**Hex2Cer 18:1;O2/23:0**

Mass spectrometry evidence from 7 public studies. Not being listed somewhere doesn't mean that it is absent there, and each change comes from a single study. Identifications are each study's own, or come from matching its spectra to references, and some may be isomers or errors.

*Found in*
• subcutaneous adipose tissue (Homo sapiens): 1 study
• visceral adipose tissue (Homo sapiens): 1 study
• bone (Homo sapiens): 1 study
• stool (Homo sapiens): 1 study
• superior frontal white matter (Homo sapiens): 1 study
• superior parietal grey matter (Homo sapiens): 1 study
• superior parietal white matter (Homo sapiens): 1 study
• hippocampus (Homo sapiens): 1 study
• MIA PaCa-2 cells (Homo sapiens): 1 study
• blood (Homo sapiens): 1 study

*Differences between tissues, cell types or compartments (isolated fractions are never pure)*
• visceral vs subcutaneous adipose tissue, obese — Homo sapiens — 1.8× higher (n=6)